# EndoGI – Endonuclease G inhibitor, isoform A, Drosophila melanogaster

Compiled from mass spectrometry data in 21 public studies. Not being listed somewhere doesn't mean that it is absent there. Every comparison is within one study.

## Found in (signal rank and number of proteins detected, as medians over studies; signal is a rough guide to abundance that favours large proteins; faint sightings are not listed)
- S2R+ cells: rank 280 of 4200 (1 study)
- S2 cells (Drosophila melanogaster with Cricket paralysis virus): rank 280 of 1400 (1 study)
- S2 cells: rank 300 of 1400 (1 study)
- embryo: rank 350 of 1600 (1 study)
- testis: rank 910 of 5700 (1 study)
- prepupa: rank 1100 of 6900 (1 study)
- whole body: rank 1000 of 4900 (2 studies, 880 to 1100)
- head: rank 1200 of 5300 (3 studies, 1200 to 1600)
- midgut: rank 850 of 1900 (2 studies, 710 to 990)
- flight muscle: rank 1000 of 2200 (1 study)
- larva: rank 1600 of 5100 (2 studies, 830 to 2300)

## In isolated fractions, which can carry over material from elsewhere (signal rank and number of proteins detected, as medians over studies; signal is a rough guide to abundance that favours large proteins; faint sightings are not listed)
- L2-4 cells, cytoplasm: rank 670 of 3300 (1 study)
- L2-4 cells, membranes: rank 980 of 3900 (1 study)
- S2 cells, lipid droplets: rank 1200 of 4100 (1 study)

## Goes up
- dissected guts of adult female Drosophila melanogaster | P. entomophila infection (16 h) vs uninfected | 1.8× (n=5)
- indirect flight muscles of adult Drosophila melanogaster | salm knockdown vs wild type | 2.2× (n=2)

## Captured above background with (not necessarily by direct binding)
- NeutrAvidin pull-downs of biotinylated proteins from fat body of Drosophila melanogaster larvae 6 h after wing imaginal disc ablation | Golgi Mgat2-TurboID vs lacZ without TurboID | quantified only in Golgi Mgat2-TurboID (n=3)
- NeutrAvidin pull-downs of biotinylated proteins from fat body of Drosophila melanogaster larvae 6 h after wing imaginal disc ablation | cytosolic V5-TurboID vs lacZ without TurboID | quantified only in cytosolic V5-TurboID (n=3)
- NeutrAvidin pull-downs of biotinylated proteins from fat body of Drosophila melanogaster larvae 0 h after wing imaginal disc ablation | cytosolic V5-TurboID vs lacZ without TurboID | quantified only in cytosolic V5-TurboID (n=3)
- NeutrAvidin pull-downs of biotinylated proteins from fat body of non-ablated Drosophila melanogaster larvae, sampled at the 0 h time point | cytosolic V5-TurboID vs lacZ without TurboID | quantified only in cytosolic V5-TurboID (n=3)
- immunoprecipitates from synaptosome preparations of adult Drosophila melanogaster heads | anti-BRP immunoprecipitation vs IgG control | 14× (n=4)
- anti-Stwl immunoprecipitates from Drosophila Kc167 cells | Stwl antibody pull-down vs rabbit IgG control pull-down | 6.4× (n=3)
- anti-FLAG pull-downs from Drosophila melanogaster S2 cells | Flag-Blanks pull-down vs untagged parental cells | quantified only in Flag-Blanks (n=3)

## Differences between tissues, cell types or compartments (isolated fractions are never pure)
- Drosophila melanogaster | jump muscle vs flight muscle | 1.5× higher (n=2)